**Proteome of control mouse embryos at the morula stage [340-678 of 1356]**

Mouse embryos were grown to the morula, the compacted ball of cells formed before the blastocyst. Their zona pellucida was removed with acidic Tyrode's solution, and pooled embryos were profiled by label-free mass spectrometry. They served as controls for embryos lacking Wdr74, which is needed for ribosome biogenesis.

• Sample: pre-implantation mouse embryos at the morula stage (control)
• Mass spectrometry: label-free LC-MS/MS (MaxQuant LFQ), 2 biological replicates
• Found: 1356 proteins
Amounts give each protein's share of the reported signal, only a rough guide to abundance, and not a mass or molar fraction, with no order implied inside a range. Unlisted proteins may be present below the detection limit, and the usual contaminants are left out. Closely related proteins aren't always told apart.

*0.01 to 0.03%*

| gene | description |
| --- | --- |
| Aars1 | Alanine--tRNA ligase, cytoplasmic |
| Aco2 | Aconitate hydratase, mitochondrial |
| Acot8 | Acyl-coenzyme A thioesterase 8 |
| Acp1 | Low molecular weight phosphotyrosine protein phosphatase |
| Acsl1 | Long-chain-fatty-acid--CoA ligase 1 |
| Actr2 | Actin-related protein 2 |
| Actr3 | Actin-related protein 3 |
| Adh5 | Alcohol dehydrogenase class-3 |
| Ahsa1 | Activator of 90 kDa heat shock protein ATPase homolog 1 |
| Alad | Delta-aminolevulinic acid dehydratase |
| Aldh6a1 | Methylmalonate-semialdehyde/malonate-semialdehyde dehydrogenase [acylating], mitochondrial |
| Anp32b | Acidic leucine-rich nuclear phosphoprotein 32 family member B |
| Apoo | MICOS complex subunit Mic26 |
| Arl8b | ADP-ribosylation factor-like protein 8B |
| Arpc4 | Actin-related protein 2/3 complex subunit 4 |
| Aspscr1 | Tether containing UBX domain for GLUT4 |
| Atic | Bifunctional purine biosynthesis protein ATIC |
| Atp1a1 | Sodium/potassium-transporting ATPase subunit alpha-1 |
| Atp2a2 | Sarcoplasmic/endoplasmic reticulum calcium ATPase 2 |
| Atp5f1c | ATP synthase F(1) complex subunit gamma, mitochondrial |
| Cad | Multifunctional protein CAD |
| Calcoco2 | Calcium-binding and coiled-coil domain-containing protein 2 |
| Canx | Calnexin |
| Cap1 | Adenylyl cyclase-associated protein 1 |
| Capza1 | F-actin-capping protein subunit alpha-1 |
| Cbr1 | Carbonyl reductase [NADPH] 1 |
| Cdc42 | Cell division control protein 42 homolog |
| Cdv3 | Protein CDV3 |
| Chchd3 | MICOS complex subunit Mic19 |
| Chdh | Choline dehydrogenase, mitochondrial |
| Cisd1 | CDGSH iron-sulfur domain-containing protein 1 |
| Ckap5 | Cytoskeleton-associated protein 5 |
| Copg1 | Coatomer subunit gamma-1 |
| Cops3 | COP9 signalosome complex subunit 3 |
| Cops5 | COP9 signalosome complex subunit 5 |
| Cops6 | COP9 signalosome complex subunit 6 |
| Crym | Ketimine reductase mu-crystallin |
| Dcun1d1 | DCN1-like protein 1 |
| Ddi2 | Protein DDI1 homolog 2 |
| Ddx1 | ATP-dependent RNA helicase DDX1 |
| Ddx21 | Nucleolar RNA helicase 2 |
| Ddx39a/Ddx39b | ATP-dependent RNA helicase DDX39A |
| Ddx6 | Probable ATP-dependent RNA helicase DDX6 |
| Dhx9 | ATP-dependent RNA helicase A |
| Diaph1 | Protein diaphanous homolog 1 |
| Dlat | Dihydrolipoyllysine-residue acetyltransferase component of pyruvate dehydrogenase complex, mitochondrial |
| Edc4 | Enhancer of mRNA-decapping protein 4 |
| Eif1ax/Eif1a | Eukaryotic translation initiation factor 1A, X-chromosomal |
| Eif2s2 | Eukaryotic translation initiation factor 2 subunit 2 |
| Eif3b | Eukaryotic translation initiation factor 3 subunit B |
| Eif3d | Eukaryotic translation initiation factor 3 subunit D |
| Eif3i | Eukaryotic translation initiation factor 3 subunit I |
| Eif3l | Eukaryotic translation initiation factor 3 subunit L |
| Eif4b | Eukaryotic translation initiation factor 4B |
| Eif4e3 | Eukaryotic translation initiation factor 4E type 3 |
| Eif5a/Eif5a2 | Eukaryotic translation initiation factor 5A-1 |
| Fabp5 | Fatty acid-binding protein 5 |
| Fahd2a | Oxaloacetate tautomerase Fahd2a, mitochondrial |
| Fbxo15 | F-box only protein 15 |
| Fh | Fumarate hydratase, mitochondrial |
| Fis1 | Mitochondrial fission 1 protein |
| G3bp2 | Ras GTPase-activating protein-binding protein 2 |
| Gatd3 | Glutamine amidotransferase-like class 1 domain-containing protein 3, mitochondrial |
| Get3 | ATPase GET3 |
| Gk | Glycerol kinase |
| Glmn | Glomulin |
| Glrx3 | Glutaredoxin-3 |
| Glud1 | Glutamate dehydrogenase 1, mitochondrial |
| Glul | Glutamine synthetase |
| Grhpr | Glyoxylate reductase/hydroxypyruvate reductase |
| Gys1 | Glycogen [starch] synthase, muscle |
| Hars1 | Histidine--tRNA ligase, cytoplasmic |
| Hint1 | Adenosine 5'-monophosphoramidase HINT1 |
| Hnrnpd | Heterogeneous nuclear ribonucleoprotein D0 |
| Hnrnph1/Hnrnph2 | Heterogeneous nuclear ribonucleoprotein H |
| Hnrnpm | Heterogeneous nuclear ribonucleoprotein M |
| Hook1 | Protein Hook homolog 1 |
| Iars1 | Isoleucine--tRNA ligase, cytoplasmic |
| Idh1 | Isocitrate dehydrogenase [NADP] cytoplasmic |
| Itsn2 | Intersectin-2 |
| Kars1 | Lysine--tRNA ligase |
| Lrpap1 | Alpha-2-macroglobulin receptor-associated protein |
| Mat2b | Methionine adenosyltransferase 2 subunit beta |
| Me2 | NAD-dependent malic enzyme, mitochondrial |
| Mecr | Enoyl-[acyl-carrier-protein] reductase, mitochondrial |
| Miox | Inositol oxygenase |
| Naa50 | N-alpha-acetyltransferase 50 |
| Nln | Neurolysin, mitochondrial |
| Nlrp4e | NACHT, LRR and PYD domains-containing protein 4E |
| Npepps | Puromycin-sensitive aminopeptidase |
| Opa1 | Dynamin-like GTPase OPA1, mitochondrial |
| Paics | Bifunctional phosphoribosylaminoimidazole carboxylase/phosphoribosylaminoimidazole succinocarboxamide synthetase |
| Pank2 | Pantothenate kinase 2, mitochondrial |
| Park7 | Parkinson disease protein 7 homolog |
| Pc | Pyruvate carboxylase, mitochondrial |
| Pdcd5 | Programmed cell death protein 5 |
| Pdhb | Pyruvate dehydrogenase E1 component subunit beta, mitochondrial |
| Pdzk1 | Na(+)/H(+) exchange regulatory cofactor NHE-RF3 |
| Pfdn1 | Prefoldin subunit 1 |
| Pfn2 | Profilin-2 |
| Pgd | 6-phosphogluconate dehydrogenase, decarboxylating |
| Pgm2l1 | Glucose 1,6-bisphosphate synthase |
| Phpt1 | 14 kDa phosphohistidine phosphatase |
| Ppib | Peptidyl-prolyl cis-trans isomerase B |
| Ppp1ca | Serine/threonine-protein phosphatase PP1-alpha catalytic subunit |
| Ppp2r1a | Serine/threonine-protein phosphatase 2A 65 kDa regulatory subunit A alpha isoform |
| Prdx3 | Thioredoxin-dependent peroxide reductase, mitochondrial |
| Prps1/Prps2 | Ribose-phosphate pyrophosphokinase 1 |
| Prune1 | Exopolyphosphatase PRUNE1 |
| Psmb1 | Proteasome subunit beta type-1 |
| Psmb5 | Proteasome subunit beta type-5 |
| Psmb6 | Proteasome subunit beta type-6 |
| Psmc1 | 26S proteasome regulatory subunit 4 |
| Psmc2 | 26S proteasome regulatory subunit 7 |
| Psmd1 | 26S proteasome non-ATPase regulatory subunit 1 |
| Psmd11 | 26S proteasome non-ATPase regulatory subunit 11 |
| Psmd13 | 26S proteasome non-ATPase regulatory subunit 13 |
| Qars1 | Glutamine--tRNA ligase |
| Qdpr | Dihydropteridine reductase |
| Rab21 | Ras-related protein Rab-21 |
| Rab2a/Rab2b | Ras-related protein Rab-2A |
| Rab5a | Ras-related protein Rab-5A |
| Rad23b | UV excision repair protein RAD23 homolog B |
| Rcc2 | Protein RCC2 |
| Rhot1 | Mitochondrial Rho GTPase 1 |
| Rnf114 | E3 ubiquitin-protein ligase RNF114 |
| Rpl23 | Large ribosomal subunit protein uL14 |
| Rpl26 | Large ribosomal subunit protein uL24 |
| Rpl28 | Large ribosomal subunit protein eL28 |
| Rpl30 | Large ribosomal subunit protein eL30 |
| Rpl34 | Large ribosomal subunit protein eL34 |
| Rpl35a | Large ribosomal subunit protein eL33 |
| Rpl36a | Large ribosomal subunit protein eL42 |
| Rpl5 | Large ribosomal subunit protein uL18 |
| Rpl6 | Large ribosomal subunit protein eL6 |
| Rps15a | Small ribosomal subunit protein uS8 |
| Rps25 | Small ribosomal subunit protein eS25 |
| Rrm2 | Ribonucleoside-diphosphate reductase subunit M2 |
| Ruvbl1 | RuvB-like 1 |
| Ruvbl2 | RuvB-like 2 |
| Sars1 | Serine--tRNA ligase, cytoplasmic |
| Sec31a | Protein transport protein Sec31A |
| Sh3bgrl3 | SH3 domain-binding glutamic acid-rich-like protein 3 |
| Slc25a3 | Solute carrier family 25 member 3 |
| Snx12 | Sorting nexin-12 |
| Snx3 | Sorting nexin-3 |
| Sord | Sorbitol dehydrogenase |
| Sptan1 | Spectrin alpha chain, non-erythrocytic 1 |
| Srm | Spermidine synthase |
| Srsf1 | Serine/arginine-rich splicing factor 1 |
| Stoml2 | Stomatin-like protein 2, mitochondrial |
| Strn | Striatin |
| Sub1 | Activated RNA polymerase II transcriptional coactivator p15 |
| Sumo2 | Small ubiquitin-related modifier 2 |
| Supt16h | FACT complex subunit SPT16 |
| Tcerg1 | Transcription elongation regulator 1 |
| Tfrc | Transferrin receptor protein 1 |
| Timm44 | Mitochondrial import inner membrane translocase subunit TIM44 |
| Top2a | DNA topoisomerase 2-alpha |
| Tpp2 | Tripeptidyl-peptidase 2 |
| Tpr | Nucleoprotein TPR |
| Trim43b/Trim43c | Tripartite motif-containing protein 43B |
| Ttc9c | Tetratricopeptide repeat protein 9C |
| Tufm | Elongation factor Tu, mitochondrial |
| Txnl1 | Thioredoxin-like protein 1 |
| Uba2 | SUMO-activating enzyme subunit 2 |
| Ube2m | NEDD8-conjugating enzyme Ubc12 |
| Ube2v1 | Ubiquitin-conjugating enzyme E2 variant 1 |
| Ubr4 | E3 ubiquitin-protein ligase UBR4 |
| Uchl3/Uchl4 | Ubiquitin carboxyl-terminal hydrolase isozyme L3 |
| Upp1 | Uridine phosphorylase 1 |
| Uqcrc1 | Cytochrome b-c1 complex subunit 1, mitochondrial |
| Usp15 | Ubiquitin carboxyl-terminal hydrolase 15 |
| Vamp3/Vamp2 | Vesicle-associated membrane protein 3 |
| Vdac1 | Non-selective voltage-gated ion channel VDAC1 |
| Vps35 | Vacuolar protein sorting-associated protein 35 |
| Wdr5 | WD repeat-containing protein 5 |
| Xpo7 | Exportin-7 |
| Ybx1 | Y-box-binding protein 1 |

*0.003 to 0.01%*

| symbol | name |
| --- | --- |
| Abcf1 | ATP-binding cassette sub-family F member 1 |
| Actn1 | Alpha-actinin-1 |
| Adk | Adenosine kinase |
| Adprh | ADP-ribosylhydrolase ARH1 |
| Adrm1 | Proteasomal ubiquitin receptor ADRM1 |
| Ak2 | Adenylate kinase 2, mitochondrial |
| Arih1 | E3 ubiquitin-protein ligase ARIH1 |
| Arpc1b | Actin-related protein 2/3 complex subunit 1B |
| Arpc2 | Actin-related protein 2/3 complex subunit 2 |
| Astl | Astacin-like metalloendopeptidase |
| Atg5 | Autophagy protein 5 |
| Atp2c1 | Calcium-transporting ATPase type 2C member 1 |
| Atp5f1d | ATP synthase F(1) complex subunit delta, mitochondrial |
| Atp5pb | ATP synthase peripheral stalk subunit b, mitochondrial |
| Atp6v0d1 | V-type proton ATPase subunit d 1 |
| Atp6v1h | V-type proton ATPase subunit H |
| Bub3 | Mitotic checkpoint protein BUB3 |
| Bzw1 | eIF5-mimic protein 2 |
| Calm3/Calm2/Calm1/… | Calmodulin-3 |
| Camk2g | Calcium/calmodulin-dependent protein kinase type II subunit gamma |
| Chchd2 | Coiled-coil-helix-coiled-coil-helix domain-containing protein 2 |
| Chchd6 | MICOS complex subunit Mic25 |
| Clta | Clathrin light chain A |
| Cmpk1 | UMP-CMP kinase |
| Cops8 | COP9 signalosome complex subunit 8 |
| Cox5a | Cytochrome c oxidase subunit 5A, mitochondrial |
| Ctnna1 | Catenin alpha-1 |
| Ctps2 | CTP synthase 2 |
| Cul3 | Cullin-3 |
| Cyb5r3 | NADH-cytochrome b5 reductase 3 |
| Dars1 | Aspartate--tRNA ligase, cytoplasmic |
| Dbi | Acyl-CoA-binding protein |
| Dppa5a/Dppa5b | Developmental pluripotency-associated protein 5A |
| Dtx2 | Probable E3 ubiquitin-protein ligase DTX2 |
| Echs1 | Enoyl-CoA hydratase, mitochondrial |
| Eef1b | Elongation factor 1-beta |
| Eif3g | Eukaryotic translation initiation factor 3 subunit G |
| Eif3h | Eukaryotic translation initiation factor 3 subunit H |
| Eif4a3 | Eukaryotic initiation factor 4A-III |
| Eif5 | Eukaryotic translation initiation factor 5 |
| Etf1 | Eukaryotic peptide chain release factor subunit 1 |
| Etfa | Electron transfer flavoprotein subunit alpha, mitochondrial |
| Etfb | Electron transfer flavoprotein subunit beta |
| Fam151a | Protein FAM151A |
| Farsb | Phenylalanine--tRNA ligase beta subunit |
| Fbp1 | Fructose-1,6-bisphosphatase 1 |
| Fbp2 | Fructose-1,6-bisphosphatase isozyme 2 |
| Fbxl20 | F-box/LRR-repeat protein 20 |
| Fkbp1a | Peptidyl-prolyl cis-trans isomerase FKBP1A |
| Gldc | Glycine dehydrogenase (decarboxylating), mitochondrial |
| Gmps | GMP synthase [glutamine-hydrolyzing] |
| Gspt1 | Eukaryotic peptide chain release factor GTP-binding subunit ERF3A |
| Gsr | Glutathione reductase, mitochondrial |
| Hadhb | Trifunctional enzyme subunit beta, mitochondrial |
| Hat1 | Histone acetyltransferase type B catalytic subunit |
| Hibadh | 3-hydroxyisobutyrate dehydrogenase, mitochondrial |
| Hnrnpa3 | Heterogeneous nuclear ribonucleoprotein A3 |
| Hnrnpl | Heterogeneous nuclear ribonucleoprotein L |
| Hsd17b10 | 3-hydroxyacyl-CoA dehydrogenase type-2 |
| Htra2 | Serine protease HTRA2, mitochondrial |
| Idh3g | Isocitrate dehydrogenase [NAD] subunit gamma 1, mitochondrial |
| Ifit1 | Antiviral innate immune response effector IFIT1 |
| Igbp1 | Immunoglobulin-binding protein 1 |
| Ipo8 | Importin-8 |
| Ipo9 | Importin-9 |
| Ivd | Isovaleryl-CoA dehydrogenase, mitochondrial |
| Khdc1a/Khdc1c | KH homology domain-containing protein 1A |
| Khsrp | Far upstream element-binding protein 2 |
| Kif23 | Kinesin-like protein KIF23 |
| Lamp1 | Lysosome-associated membrane glycoprotein 1 |
| Lancl1 | Glutathione S-transferase LANCL1 |
| Larp4 | La-related protein 4 |
| Letm1 | Mitochondrial proton/calcium exchanger protein |
| Lmnb1 | Lamin-B1 |
| Lrrc59 | Leucine-rich repeat-containing protein 59 |
| Map2k1 | Dual specificity mitogen-activated protein kinase kinase 1 |
| Mcm3 | DNA replication licensing factor MCM3 |
| Mcm4 | DNA replication licensing factor MCM4 |
| Mcm5 | DNA replication licensing factor MCM5 |
| Mcm6 | DNA replication licensing factor MCM6 |
| Metap2 | Methionine aminopeptidase 2 |
| Mgst3 | Glutathione S-transferase 3, mitochondrial |
| Mms19 | MMS19 nucleotide excision repair protein homolog |
| Mthfd1l | Monofunctional C1-tetrahydrofolate synthase, mitochondrial |
| Mybbp1a | Myb-binding protein 1A |
| Nadk2 | NAD kinase 2, mitochondrial |
| Nceh1 | Neutral cholesterol ester hydrolase 1 |
| Nme1 | Nucleoside diphosphate kinase A |
| Nolc1 | Nucleolar and coiled-body phosphoprotein 1 |
| Nrdc | Nardilysin |
| Nup85 | Nuclear pore complex protein Nup85 |
| Nup93 | Nuclear pore complex protein Nup93 |
| Nutf2 | Nuclear transport factor 2 |
| Oog1 | Oogenesin-1 |
| Pfdn2 | Prefoldin subunit 2 |
| Pfkl | ATP-dependent 6-phosphofructokinase, liver type |
| Pgam1 | Phosphoglycerate mutase 1 |
| Pgm1 | Phosphoglucomutase-1 |
| Pgp | Glycerol-3-phosphate phosphatase |
| Pik3r1 | Phosphatidylinositol 3-kinase regulatory subunit alpha |
| Pmm1 | Phosphomannomutase 1 |
| Ppa1 | Inorganic pyrophosphatase |
| Ppid | Peptidyl-prolyl cis-trans isomerase D |
| Ppp5c | Serine/threonine-protein phosphatase 5 |
| Psma3 | Proteasome subunit alpha type-3 |
| Psma7 | Proteasome subunit alpha type-7 |
| Psmc4 | 26S proteasome regulatory subunit 6B |
| Psmc6 | 26S proteasome regulatory subunit 10B |
| Ptbp1 | Polypyrimidine tract-binding protein 1 |
| Rab1a | Ras-related protein Rab-1A |
| Rab4a | Ras-related protein Rab-4A |
| Rab5c | Ras-related protein Rab-5C |
| Rab7a | Ras-related protein Rab-7a |
| Rac1/Rac2 | Ras-related C3 botulinum toxin substrate 1 |
| Ranbp1 | Ran-specific GTPase-activating protein |
| Rangap1 | Ran GTPase-activating protein 1 |
| Rbmxl1/Rbmx | RNA binding motif protein, X-linked-like-1 |
| Reep5 | Receptor expression-enhancing protein 5 |
| Rhoa/Rhoc | Transforming protein RhoA |
| Rhpn2 | Rhophilin-2 |
| Rmdn3 | Regulator of microtubule dynamics protein 3 |
| Rpl17 | Large ribosomal subunit protein uL22 |
| Rpl9 | Large ribosomal subunit protein uL6 |
| Rplp2 | Large ribosomal subunit protein P2 |
| Rpn1 | Dolichyl-diphosphooligosaccharide--protein glycosyltransferase subunit 1 |
| Rps10 | Small ribosomal subunit protein eS10 |
| Rps23 | Small ribosomal subunit protein uS12 |
| Rps27/Rps27l | Small ribosomal subunit protein eS27 |
| Rps5 | Small ribosomal subunit protein uS7 |
| Rragc/Rragd | Ras-related GTP-binding protein C |
| Sae1 | SUMO-activating enzyme subunit 1 |
| Samm50 | Sorting and assembly machinery component 50 homolog |
| Scp2 | Sterol carrier protein 2 |
| Sec13 | Protein SEC13 homolog |
| Sec22b | Vesicle-trafficking protein SEC22b |
| Sf3b3 | Splicing factor 3B subunit 3 |
| Ski | Ski oncogene |
| Slc25a15 | Mitochondrial ornithine transporter 1 |
| Smarca5 | SWI/SNF-related matrix-associated actin-dependent regulator of chromatin subfamily A member 5 |
| Snu13 | NHP2-like protein 1 |
| Ssrp1 | FACT complex subunit SSRP1 |
| Stat3 | Signal transducer and activator of transcription 3 |
| Supt5h | Transcription elongation factor SPT5 |
| Taldo1 | Transaldolase |
| Tardbp | TAR DNA-binding protein 43 |
| Tbcd | Tubulin-specific chaperone D |
| Tigar | Fructose-2,6-bisphosphatase TIGAR |
| Tmed10 | Transmembrane emp24 domain-containing protein 10 |
| Tmed9 | Transmembrane emp24 domain-containing protein 9 |
| Tpd52 | Tumor protein D52 |
| Tpt1 | Translationally-controlled tumor protein |
| Ttll12 | Tubulin--tyrosine ligase-like protein 12 |
| Ube2d2 | Ubiquitin-conjugating enzyme E2 D2 |
| Ube2l3 | Ubiquitin-conjugating enzyme E2 L3 |
| Ubxn1 | UBX domain-containing protein 1 |
| Vamp7 | Vesicle-associated membrane protein 7 |
| Vapa | Vesicle-associated membrane protein-associated protein A |
| Vat1 | Synaptic vesicle membrane protein VAT-1 homolog |
| Vcl | Vinculin |
| Vps26a | Vacuolar protein sorting-associated protein 26A |